Title: Effect of 15-minute BAFF stimulation on proteins co-purifying with Strep-tagged BAFFR in LPS-activated mouse B cells

Endogenous BAFFR carrying a Twin-Strep-tag was affinity-purified from LPS-activated primary mouse splenic B cells. The cells were either left resting or stimulated with the cytokine BAFF for 15 minutes before lysis. BAFF is the ligand of BAFFR and signals for the survival of mature B cells. Comparing the two states shows which partners join the receptor once it is engaged. The study also revises the usual view of TACI, which co-purifies here. TACI was long thought to restrain B cell survival, but here it was found not to regulate survival directly. Instead, it is needed for marginal zone B cell development.

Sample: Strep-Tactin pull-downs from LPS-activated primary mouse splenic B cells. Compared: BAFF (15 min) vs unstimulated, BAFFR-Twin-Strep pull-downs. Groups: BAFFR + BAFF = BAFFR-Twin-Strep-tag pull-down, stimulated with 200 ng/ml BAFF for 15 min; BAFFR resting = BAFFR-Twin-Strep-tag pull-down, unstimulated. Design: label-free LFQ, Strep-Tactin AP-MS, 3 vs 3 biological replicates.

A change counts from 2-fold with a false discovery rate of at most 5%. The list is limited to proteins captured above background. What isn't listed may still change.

Of 53 proteins tested, 2 were higher and none lower in “BAFFR + BAFF” than in “BAFFR resting”.

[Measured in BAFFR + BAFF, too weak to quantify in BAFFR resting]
Tumor necrosis factor receptor superfamily member 13B (Tnfrsf13b): 3/3 replicates; Tumor necrosis factor ligand superfamily member 13B (Tnfsf13b): 3/3 replicates.

The BAFF ligand itself and TACI (Tnfrsf13b) were recovered after stimulation and not detected in resting pull-downs. TACI is a second BAFF- and APRIL-binding TNF receptor family member. Its ligand-dependent co-purification suggests the two receptors are brought together, possibly by bridging through the trimeric BAFF ligand.